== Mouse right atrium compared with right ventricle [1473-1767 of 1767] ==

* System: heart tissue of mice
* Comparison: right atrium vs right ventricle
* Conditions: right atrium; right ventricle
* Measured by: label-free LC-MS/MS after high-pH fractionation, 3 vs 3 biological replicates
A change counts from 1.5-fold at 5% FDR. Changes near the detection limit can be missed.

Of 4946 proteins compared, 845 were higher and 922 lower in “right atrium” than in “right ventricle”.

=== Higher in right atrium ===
Gene	Accession	Name	Fold	Replicates agreeing
Snx17	Q8BVL3	Sorting nexin-17	1.6x	3/3
Serpinb1a	Q9D154	Leukocyte elastase inhibitor A	1.6x	3/3
Hspa1a/Hspa1b	Q61696	Heat shock 70 kDa protein 1A	1.6x	3/3
Pecam1	Q08481	Platelet endothelial cell adhesion molecule	1.6x	3/3
Capg	ENSMUSP00000109705	capping protein (actin filament), gelsolin-like	1.6x	3/3
Prob1	ENSMUSP00000140465	proline rich basic protein 1	1.6x	3/3
Tanc1	Q0VGY8	Protein TANC1	1.6x	3/3
Epb41l2	O70318	Band 4.1-like protein 2	1.6x	3/3
Cherp	ENSMUSP00000078469	calcium homeostasis endoplasmic reticulum protein	1.6x	3/3
Serpina1c	ENSMUSP00000073695	serine (or cysteine) peptidase inhibitor, clade A, member 1C	1.6x	3/3
Csnk1a1	Q8BK63	Casein kinase I isoform alpha	1.6x	3/3
Inip	Q3TXT3	SOSS complex subunit C	1.6x	3/3
Naalad2	Q9CZR2	N-acetylated-alpha-linked acidic dipeptidase 2	1.6x	3/3
Acbd3	ENSMUSP00000027780	acyl-Coenzyme A binding domain containing 3	1.6x	3/3
Tbc1d9b	Q5SVR0	TBC1 domain family member 9B	1.6x	3/3
Vps35	Q9EQH3	Vacuolar protein sorting-associated protein 35	1.6x	3/3
Nucb2	P81117	Nucleobindin-2	1.6x	3/3
Coro1a	O89053	Coronin-1A	1.6x	3/3
Rnf213	ENSMUSP00000091429	ring finger protein 213	1.6x	3/3
Unc45a	ENSMUSP00000102991	unc-45 homolog A (C. elegans)	1.6x	3/3
Stat3	P42227	Signal transducer and activator of transcription 3	1.6x	3/3
Tubb5	P99024	Tubulin beta-5 chain	1.6x	3/3
Gnpda2	Q9CRC9	Glucosamine-6-phosphate deaminase 2	1.6x	3/3
Ap3m1	Q9JKC8	AP-3 complex subunit mu-1	1.6x	3/3
Azgp1	Q64726	Zinc-alpha-2-glycoprotein	1.6x	3/3
Asph	Q8BSY0	Aspartyl/asparaginyl beta-hydroxylase	1.6x	3/3
Prps1	Q9D7G0	Ribose-phosphate pyrophosphokinase 1	1.6x	3/3
Orm1	Q60590	Alpha-1-acid glycoprotein 1	1.6x	3/3
Anxa1	P10107	Annexin A1	1.6x	3/3
Nagpa	Q8BJ48	N-acetylglucosamine-1-phosphodiester alpha-N-acetylglucosaminidase	1.6x	3/3
Itgav	P43406	Integrin alpha-V	1.6x	3/3
Nrdc	Q8BHG1	Nardilysin	1.6x	3/3
Dgkz	ENSMUSP00000106934	diacylglycerol kinase zeta	1.6x	3/3
Atp2b4	Q6Q477	Plasma membrane calcium-transporting ATPase 4	1.6x	3/3
Galk2	ENSMUSP00000028636	galactokinase 2	1.6x	3/3
Hmgn5	Q9JL35	High mobility group nucleosome-binding domain-containing protein 5	1.6x	3/3
Ranbp2	Q9ERU9	E3 SUMO-protein ligase RanBP2	1.6x	3/3
Dnajc10	Q9DC23	DnaJ homolog subfamily C member 10	1.6x	3/3
Serpinc1	P32261	Antithrombin-III	1.6x	3/3
Eif4a3	Q91VC3	Eukaryotic initiation factor 4A-III	1.6x	3/3
Hsp90b1	P08113	Endoplasmin	1.6x	3/3
Lta4h	P24527	Leukotriene A-4 hydrolase	1.6x	3/3
Cavin3	Q91VJ2	Caveolae-associated protein 3	1.6x	3/3
Smarcc2	Q6PDG5	SWI/SNF complex subunit SMARCC2	1.6x	3/3
Atp6v0a1	Q9Z1G4	V-type proton ATPase 116 kDa subunit a 1	1.6x	3/3
Fkbp15	Q6P9Q6	FK506-binding protein 15	1.6x	3/3
Atp2c1	Q80XR2	Calcium-transporting ATPase type 2C member 1	1.6x	3/3
Hpx	Q91X72	Hemopexin	1.6x	3/3
Snrpf	P62307	Small nuclear ribonucleoprotein F	1.6x	3/3
Pcdh7	ENSMUSP00000092376	protocadherin 7	1.6x	3/3
Rbbp9	O88851	Serine hydrolase RBBP9	1.6x	3/3
Ppp1r21	Q3TDD9	Protein phosphatase 1 regulatory subunit 21	1.6x	3/3
Kiaa1468	ENSMUSP00000039178	RIKEN cDNA 2310035C23 gene	1.6x	3/3
Kif13b	ENSMUSP00000098041	kinesin family member 13B	1.6x	3/3
Mapk3	Q63844	Mitogen-activated protein kinase 3	1.6x	3/3
Skic2	Q6NZR5	Superkiller complex protein 2	1.6x	3/3
Gnb2	P62880	Guanine nucleotide-binding protein G(I)/G(S)/G(T) subunit beta-2	1.6x	3/3
Galk1	Q9R0N0	Galactokinase	1.6x	3/3
Gpc1	Q9QZF2	Glypican-1	1.5x	3/3
Cmas	ENSMUSP00000032419	cytidine monophospho-N-acetylneuraminic acid synthetase	1.5x	3/3
Actg1	P63260	Actin, cytoplasmic 2	1.5x	3/3
Csdc2	Q91YQ3	Cold shock domain-containing protein C2	1.5x	3/3
Adnp	Q9Z103	Activity-dependent neuroprotector homeobox protein	1.5x	3/3
Cd81	P35762	CD81 antigen	1.5x	3/3
Irgm1	Q60766	Immunity-related GTPase family M protein 1	1.5x	3/3
Atox1	O08997	Copper transport protein ATOX1	1.5x	3/3
Dsp	E9Q557	Desmoplakin	1.5x	3/3
Zc3h4	ENSMUSP00000096386	zinc finger CCCH-type containing 4	1.5x	3/3
Tln2	ENSMUSP00000039633	talin 2	1.5x	3/3
Smc3	Q9CW03	Structural maintenance of chromosomes protein 3	1.5x	3/3
Cars1	Q9ER72	Cysteine--tRNA ligase, cytoplasmic	1.5x	3/3
Dstn	Q9R0P5	Destrin	1.5x	3/3
Ghitm	Q91VC9	Growth hormone-inducible transmembrane protein	1.5x	3/3
Cnpy2	Q9QXT0	Protein canopy homolog 2	1.5x	3/3
Stat6	P52633	Signal transducer and transcription activator 6	1.5x	3/3
Synj1	ENSMUSP00000113308	synaptojanin 1	1.5x	3/3
Manba	ENSMUSP00000029814	mannosidase, beta A, lysosomal	1.5x	3/3
Ywhah	P68510	14-3-3 protein eta	1.5x	3/3
Ipo5	Q8BKC5	Importin-5	1.5x	3/3
F10	O88947	Coagulation factor X	1.5x	3/3
Pfas	Q5SUR0	Phosphoribosylformylglycinamidine synthase	1.5x	3/3
Elmo1	Q8BPU7	Engulfment and cell motility protein 1	1.5x	3/3
Kif2a	P28740	Kinesin-like protein KIF2A	1.5x	3/3
Rel	ENSMUSP00000099928	reticuloendotheliosis oncogene	1.5x	3/3
Cpd	O89001	Carboxypeptidase D	1.5x	3/3
Cbx3	ENSMUSP00000031862	chromobox 3	1.5x	3/3
Tagln2	Q9WVA4	Transgelin-2	1.5x	3/3
Sync	Q9EPM5	Syncoilin	1.5x	3/3
Arap1	Q4LDD4	Arf-GAP with Rho-GAP domain, ANK repeat and PH domain-containing protein 1	1.5x	3/3
Rbm20	Q3UQS8	RNA-binding protein 20	1.5x	3/3
Cd163	Q2VLH6	Scavenger receptor cysteine-rich type 1 protein M130	1.5x	3/3
Lcp1	Q61233	Plastin-2	1.5x	3/3
Ap2a2	P17427	AP-2 complex subunit alpha-2	1.5x	3/3
Selenbp1	P17563	Methanethiol oxidase	1.5x	3/3
Rab5b	P61021	Ras-related protein Rab-5B	1.5x	3/3

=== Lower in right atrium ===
Gene	Accession	Protein	Fold	Replicates agreeing
Slc4a3	P16283	Anion exchange protein 3	1.8x	3/3
Timm50	Q9D880	Mitochondrial import inner membrane translocase subunit TIM50	1.8x	3/3
Mipep	A6H611	Mitochondrial intermediate peptidase	1.8x	3/3
Mrps26	Q80ZS3	Small ribosomal subunit protein mS26	1.8x	3/3
Coq4	Q8BGB8	Ubiquinone biosynthesis protein COQ4 homolog, mitochondrial	1.8x	3/3
Jpt1	P97825	Jupiter microtubule associated homolog 1	1.8x	3/3
Abcb10	Q9JI39	ATP-binding cassette sub-family B member 10, mitochondrial	1.8x	3/3
Anks1a	P59672	Ankyrin repeat and SAM domain-containing protein 1A	1.8x	3/3
Naxd	ENSMUSP00000033901	carbohydrate kinase domain containing	1.8x	3/3
Raph1	ENSMUSP00000121023	Ras association (RalGDS/AF-6) and pleckstrin homology domains 1	1.8x	3/3
Mtco2	P00405	Cytochrome c oxidase subunit 2	1.8x	3/3
Fth1	P09528	Ferritin heavy chain	1.8x	3/3
Ndufa9	ENSMUSP00000085523	NADH dehydrogenase (ubiquinone) 1 alpha subcomplex, 9	1.8x	3/3
Tcp11l2	Q8K1H7	T-complex protein 11-like protein 2	1.8x	3/3
Ppm1b	ENSMUSP00000079107	protein phosphatase 1B, magnesium dependent, beta isoform	1.8x	3/3
Fars2	Q99M01	Phenylalanine--tRNA ligase, mitochondrial	1.8x	3/3
Mrpl41	Q9CQN7	Large ribosomal subunit protein mL41	1.8x	3/3
Hmgcl	P38060	Hydroxymethylglutaryl-CoA lyase, mitochondrial	1.8x	3/3
S100a16	Q9D708	Protein S100-A16	1.8x	3/3
Gpcpd1	Q8C0L9	Glycerophosphocholine phosphodiesterase GPCPD1	1.8x	3/3
Isca1	Q9D924	Iron-sulfur cluster assembly 1 homolog, mitochondrial	1.8x	3/3
Atp5f1b	P56480	ATP synthase F(1) complex catalytic subunit beta, mitochondrial	1.8x	3/3
Alas1	Q8VC19	5-aminolevulinate synthase, non-specific, mitochondrial	1.8x	3/3
Pdlim1	O70400	PDZ and LIM domain protein 1	1.7x	3/3
Ptgr3	Q8BGC4	Prostaglandin reductase-3	1.7x	3/3
ENSMUSG00000054676	ENSMUSP00000130271	RIKEN cDNA 1600014C10 gene	1.7x	3/3
Ptgr2	Q8VDQ1	Prostaglandin reductase 2	1.7x	3/3
Atad1	Q9D5T0	Outer mitochondrial transmembrane helix translocase	1.7x	3/3
Xpnpep3	B7ZMP1	Xaa-Pro aminopeptidase 3	1.7x	3/3
Rpl21	O09167	Large ribosomal subunit protein eL21	1.7x	3/3
Prdx3	P20108	Thioredoxin-dependent peroxide reductase, mitochondrial	1.7x	3/3
Gpihbp1	Q9D1N2	Glycosylphosphatidylinositol-anchored high density lipoprotein-binding protein 1	1.7x	3/3
Rpl28	P41105	Large ribosomal subunit protein eL28	1.7x	3/3
Pank4	Q80YV4	4'-phosphopantetheine phosphatase	1.7x	3/3
Pdp2	Q504M2	[Pyruvate dehydrogenase [acetyl-transferring]]-phosphatase 2, mitochondrial	1.7x	3/3
Ndufb11	O09111	NADH dehydrogenase [ubiquinone] 1 beta subcomplex subunit 11, mitochondrial	1.7x	3/3
Myom1	Q62234	Myomesin-1	1.7x	3/3
Sephs2	P97364	Selenide, water dikinase 2	1.7x	3/3
Acsf3	Q3URE1	Malonate--CoA ligase ACSF3, mitochondrial	1.7x	3/3
Ehbp1l1	ENSMUSP00000037656	EH domain binding protein 1-like 1	1.7x	3/3
Timm9	Q9WV98	Mitochondrial import inner membrane translocase subunit Tim9	1.7x	3/3
Ddx28	Q9CWT6	Probable ATP-dependent RNA helicase DDX28	1.7x	3/3
Mknk1	ENSMUSP00000019677	MAP kinase-interacting serine/threonine kinase 1	1.7x	3/3
Nudt2	P56380	Bis(5'-nucleosyl)-tetraphosphatase [asymmetrical]	1.7x	3/3
Kpna1	Q60960	Importin subunit alpha-5	1.7x	3/3
Pex14	Q9R0A0	Peroxisomal membrane protein PEX14	1.7x	3/3
Tstd3	Q9D0B5	Thiosulfate sulfurtransferase/rhodanese-like domain-containing protein 3	1.7x	3/3
Cox19	Q8K0C8	Cytochrome c oxidase assembly protein COX19	1.7x	3/3
Gtpbp3	Q923K4	5-taurinomethyluridine-[tRNA] synthase subunit GTPB3, mitochondrial	1.7x	2/2
Rps11	P62281	Small ribosomal subunit protein uS17	1.7x	3/3
Jam2	Q9JI59	Junctional adhesion molecule B	1.7x	3/3
Scrn3	Q3TMH2	Secernin-3	1.7x	3/3
Hdhd3	Q9CYW4	Haloacid dehalogenase-like hydrolase domain-containing protein 3	1.7x	3/3
Adh5	P28474	Alcohol dehydrogenase class-3	1.7x	3/3
Pfdn5	Q9WU28	Prefoldin subunit 5	1.7x	3/3
Rpl27a	P14115	Large ribosomal subunit protein uL15	1.7x	3/3
Ctsd	P18242	Cathepsin D	1.7x	3/3
Rpl29	P47915	Large ribosomal subunit protein eL29	1.7x	3/3
Dcaf6	Q9DC22	DDB1- and CUL4-associated factor 6	1.7x	3/3
Ca14	Q9WVT6	Carbonic anhydrase 14	1.7x	3/3
Mydgf	Q9CPT4	Myeloid-derived growth factor	1.7x	3/3
Mcts1	Q9DB27	Malignant T-cell-amplified sequence 1	1.7x	3/3
Elac2	Q80Y81	Zinc phosphodiesterase ELAC protein 2	1.7x	3/3
Gfer	P56213	FAD-linked sulfhydryl oxidase ALR	1.7x	3/3
Msn	P26041	Moesin	1.7x	3/3
Rps14	P62264	Small ribosomal subunit protein uS11	1.7x	3/3
Ivd	Q9JHI5	Isovaleryl-CoA dehydrogenase, mitochondrial	1.7x	3/3
Ahsa2	Q8N9S3	Activator of 90 kDa heat shock protein ATPase homolog 2	1.7x	3/3
Pmpca	Q9DC61	Mitochondrial-processing peptidase subunit alpha	1.7x	3/3
Qrsl1	Q9CZN8	Glutamyl-tRNA(Gln) amidotransferase subunit A, mitochondrial	1.7x	3/3
Hspbp1	Q99P31	Hsp70-binding protein 1	1.7x	3/3
Insr	P15208	Insulin receptor	1.7x	3/3
Hint2	Q9D0S9	Adenosine 5'-monophosphoramidase HINT2	1.7x	3/3
Lrrc10	Q8K3W2	Leucine-rich repeat-containing protein 10	1.7x	3/3
Cnbp	P53996	CCHC-type zinc finger nucleic acid binding protein	1.7x	3/3
Rps24	P62849	Small ribosomal subunit protein eS24	1.7x	3/3
Fhl3	Q9R059	Four and a half LIM domains protein 3	1.7x	3/3
Bcl2l13	P59017	Bcl-2-like protein 13	1.7x	3/3
Rpl19	P84099	Large ribosomal subunit protein eL19	1.7x	3/3
Dcakd	Q8BHC4	Dephospho-CoA kinase domain-containing protein	1.7x	3/3
Lrrc1	ENSMUSP00000109048	leucine rich repeat containing 1	1.7x	3/3
Tomm6	Q9CQN3	Mitochondrial import receptor subunit TOM6 homolog	1.7x	3/3
Cdc42ep1	ENSMUSP00000060930	CDC42 effector protein (Rho GTPase binding) 1	1.7x	3/3
Rpl5	P47962	Large ribosomal subunit protein uL18	1.7x	3/3
Khk	ENSMUSP00000031053	ketohexokinase	1.7x	3/3
Mdh1	P14152	Malate dehydrogenase, cytoplasmic	1.7x	3/3
Wdr37	Q8CBE3	WD repeat-containing protein 37	1.7x	3/3
Tpi1	P17751	Triosephosphate isomerase	1.7x	3/3
Gcat	O88986	2-amino-3-ketobutyrate coenzyme A ligase, mitochondrial	1.7x	3/3
Fech	ENSMUSP00000025484	ferrochelatase	1.7x	3/3
Prkag1	O54950	5'-AMP-activated protein kinase subunit gamma-1	1.6x	3/3
Fnbp1l	ENSMUSP00000124947	formin binding protein 1-like	1.6x	3/3
Tomm20	Q9DCC8	Mitochondrial import receptor subunit TOM20 homolog	1.6x	3/3
Mtatp8	P03930	ATP synthase F(0) complex subunit 8	1.6x	3/3
Nqo2	Q9JI75	Ribosyldihydronicotinamide dehydrogenase [quinone]	1.6x	3/3
Alad	P10518	Delta-aminolevulinic acid dehydratase	1.6x	3/3
Iars2	Q8BIJ6	Isoleucine--tRNA ligase, mitochondrial	1.6x	3/3
Dctn3	Q9Z0Y1	Dynactin subunit 3	1.6x	3/3
Ctnna1	P26231	Catenin alpha-1	1.6x	3/3
Mrps6	P58064	Small ribosomal subunit protein bS6m	1.6x	3/3
Nkiras2	Q9CR56	NF-kappa-B inhibitor-interacting Ras-like protein 2	1.6x	3/3
Mrpl13	Q9D1P0	Large ribosomal subunit protein uL13m	1.6x	3/3
Ifi211	P0DOV1	Interferon-activable protein 211	1.6x	3/3
Pi4ka	ENSMUSP00000036162	phosphatidylinositol 4-kinase, catalytic, alpha polypeptide	1.6x	3/3
Agk	Q9ESW4	Acylglycerol kinase, mitochondrial	1.6x	3/3
Timm29	Q8BGX2	Mitochondrial import inner membrane translocase subunit Tim29	1.6x	3/3
Rps12-ps3	ENSMUSP00000083973	ribosomal protein S12, pseudogene 3	1.6x	3/3
L2hgdh	Q91YP0	L-2-hydroxyglutarate dehydrogenase, mitochondrial	1.6x	3/3
Ccs	Q9WU84	Copper chaperone for superoxide dismutase	1.6x	3/3
Ndufs3	Q9DCT2	NADH dehydrogenase [ubiquinone] iron-sulfur protein 3, mitochondrial	1.6x	3/3
Slc9a3r2	ENSMUSP00000002572	solute carrier family 9 (sodium/hydrogen exchanger), member 3 regulator 2	1.6x	3/3
Naa25	Q8BWZ3	N-alpha-acetyltransferase 25, NatB auxiliary subunit	1.6x	3/3
Pygm	Q9WUB3	Glycogen phosphorylase, muscle form	1.6x	3/3
Twf2	Q9Z0P5	Twinfilin-2	1.6x	3/3
Ndufa11	ENSMUSP00000002452	NADH dehydrogenase (ubiquinone) 1 alpha subcomplex 11	1.6x	3/3
Mrps5	Q99N87	Small ribosomal subunit protein uS5m	1.6x	3/3
Mrpl14	Q9D1I6	Large ribosomal subunit protein uL14m	1.6x	3/3
Ociad1	Q9CRD0	OCIA domain-containing protein 1	1.6x	3/3
Ywhag	P61982	14-3-3 protein gamma	1.6x	3/3
Slc25a3	Q8VEM8	Solute carrier family 25 member 3	1.6x	3/3
Mfge8	P21956	Lactadherin	1.6x	3/3
Serf2/Serf1	P84102	Small EDRK-rich factor 2	1.6x	3/3
Lap3	Q9CPY7	Cytosol aminopeptidase	1.6x	3/3
Acacb	E9Q4Z2	Acetyl-CoA carboxylase 2	1.6x	3/3
Timmdc1	Q8BUY5	Complex I assembly factor TIMMDC1, mitochondrial	1.6x	3/3
Rala	P63321	Ras-related protein Ral-A	1.6x	3/3
Spryd4	Q91WK1	SPRY domain-containing protein 4	1.6x	3/3
Uqcc1	Q9CWU6	Ubiquinol-cytochrome c reductase complex assembly factor 1	1.6x	3/3
Got1	P05201	Aspartate aminotransferase, cytoplasmic	1.6x	3/3
Naca	P70670	Nascent polypeptide-associated complex subunit alpha, muscle-specific form	1.6x	3/3
Lars2	Q8VDC0	Probable leucine--tRNA ligase, mitochondrial	1.6x	3/3
Mtif2	Q91YJ5	Translation initiation factor IF-2, mitochondrial	1.6x	3/3
Tmx1	Q8VBT0	Thioredoxin-related transmembrane protein 1	1.6x	3/3
Prkra	Q9WTX2	Interferon-inducible double-stranded RNA-dependent protein kinase activator A	1.6x	3/3
Fmnl1	Q9JL26	Formin-like protein 1	1.6x	3/3
Guk1	Q64520	Guanylate kinase	1.6x	3/3
Adsl	P54822	Adenylosuccinate lyase	1.6x	3/3
Mtg1	Q8R2R6	Mitochondrial ribosome-associated GTPase 1	1.6x	3/3
Dhodh	ENSMUSP00000070303	dihydroorotate dehydrogenase	1.6x	3/3
Rpl13	P47963	Large ribosomal subunit protein eL13	1.6x	3/3
Ak1	Q9R0Y5	Adenylate kinase isoenzyme 1	1.6x	3/3
Czib	Q8BHG2	CXXC motif containing zinc binding protein	1.6x	3/3
Ppp1r3a	Q99MR9	Protein phosphatase 1 regulatory subunit 3A	1.6x	3/3
Shmt2	Q9CZN7	Serine hydroxymethyltransferase, mitochondrial	1.6x	3/3
Akr1b10	ENSMUSP00000039114	aldo-keto reductase family 1, member B10 (aldose reductase)	1.6x	3/3
Cdkn1b	P46414	Cyclin-dependent kinase inhibitor 1B	1.6x	3/3
Mkrn2	Q9ERV1	E3 ubiquitin-protein ligase makorin-2	1.6x	3/3
Pdpr	Q7TSQ8	Pyruvate dehydrogenase phosphatase regulatory subunit, mitochondrial	1.6x	3/3
Tmlhe	ENSMUSP00000111624	trimethyllysine hydroxylase, epsilon	1.6x	3/3
Pgk1	P09411	Phosphoglycerate kinase 1	1.6x	3/3
Cand2	Q6ZQ73	Cullin-associated NEDD8-dissociated protein 2	1.6x	3/3
Atxn2	ENSMUSP00000056715	ataxin 2	1.6x	3/3
Pdk2	Q9JK42	[Pyruvate dehydrogenase (acetyl-transferring)] kinase isozyme 2, mitochondrial	1.6x	3/3
Pkm	P52480	Pyruvate kinase PKM	1.6x	3/3
Nexn	Q7TPW1	Nexilin	1.6x	3/3
Eral1	Q9CZU4	GTPase Era, mitochondrial	1.6x	3/3
Fkbp1a	P26883	Peptidyl-prolyl cis-trans isomerase FKBP1A	1.6x	3/3
Samm50	Q8BGH2	Sorting and assembly machinery component 50 homolog	1.6x	3/3
Mars2	Q499X9	Methionine--tRNA ligase, mitochondrial	1.6x	3/3
Ppm1a	P49443	Protein phosphatase 1A	1.6x	3/3
Acot11	Q8VHQ9	Acyl-coenzyme A thioesterase 11	1.6x	3/3
Steap4	Q923B6	Metalloreductase STEAP4	1.6x	3/3
Nrp1	P97333	Neuropilin-1	1.5x	3/3
Clip1	Q922J3	CAP-Gly domain-containing linker protein 1	1.5x	3/3
Dnajc11	Q5U458	DnaJ homolog subfamily C member 11	1.5x	3/3
Rpl10/Rpl10l	Q6ZWV3	Large ribosomal subunit protein uL16	1.5x	3/3
Prodh	Q9WU79	Proline dehydrogenase 1, mitochondrial	1.5x	3/3
Fundc2	Q9D6K8	FUN14 domain-containing protein 2	1.5x	3/3
Rps3a	P97351	Small ribosomal subunit protein eS1	1.5x	3/3
Emc3	Q99KI3	ER membrane protein complex subunit 3	1.5x	3/3
Txn	P10639	Thioredoxin	1.5x	3/3
Otud4	B2RRE7	OTU domain-containing protein 4	1.5x	3/3
Aldoa	ENSMUSP00000084846	aldolase A, fructose-bisphosphate	1.5x	3/3
Hmgb1	P63158	High mobility group protein B1	1.5x	3/3
Rpl8	P62918	Large ribosomal subunit protein uL2	1.5x	3/3
Dnm1l	ENSMUSP00000111415	dynamin 1-like	1.5x	3/3
Slk	O54988	STE20-like serine/threonine-protein kinase	1.5x	3/3
Gstm7	Q80W21	Glutathione S-transferase Mu 7	1.5x	3/3
Snta1	Q61234	Alpha-1-syntrophin	1.5x	3/3
Wdr1	O88342	WD repeat-containing protein 1	1.5x	3/3
Uchl1	Q9R0P9	Ubiquitin carboxyl-terminal hydrolase isozyme L1	1.5x	3/3
Caprin1	Q60865	Caprin-1	1.5x	3/3
Acadsb	Q9DBL1	Short/branched chain specific acyl-CoA dehydrogenase, mitochondrial	1.5x	3/3
Pum1	Q80U78	Pumilio homolog 1	1.5x	3/3
Pls3	Q99K51	Plastin-3	1.5x	3/3
Optn	Q8K3K8	Optineurin	1.5x	3/3
Pcbd2	Q9CZL5	Pterin-4-alpha-carbinolamine dehydratase 2	1.5x	3/3
Rps23	P62267	Small ribosomal subunit protein uS12	1.5x	3/3
Pcbp2	Q61990	Poly(rC)-binding protein 2	1.5x	3/3
Naa10	Q9QY36	N-alpha-acetyltransferase 10	1.5x	3/3
Cspg4	Q8VHY0	Chondroitin sulfate proteoglycan 4	1.5x	3/3
Bpnt1	Q9Z0S1	3'(2'),5'-bisphosphate nucleotidase 1	1.5x	3/3
Chchd2	Q9D1L0	Coiled-coil-helix-coiled-coil-helix domain-containing protein 2	1.5x	3/3
Akr1e2	Q9DCT1	1,5-anhydro-D-fructose reductase	1.5x	3/3
Hspa8	P63017	Heat shock cognate 71 kDa protein	1.5x	3/3
Ndufaf5	A2APY7	Arginine-hydroxylase NDUFAF5, mitochondrial	1.5x	3/3
Mcrip2	Q9CQB2	MAPK regulated corepressor interacting protein 2	1.5x	3/3
Sars2	Q9JJL8	Serine--tRNA ligase, mitochondrial	1.5x	3/3
Vapb	ENSMUSP00000064699	vesicle-associated membrane protein, associated protein B and C	1.5x	3/3
Ppp1r14c	Q8R4S0	Protein phosphatase 1 regulatory subunit 14C	1.5x	3/3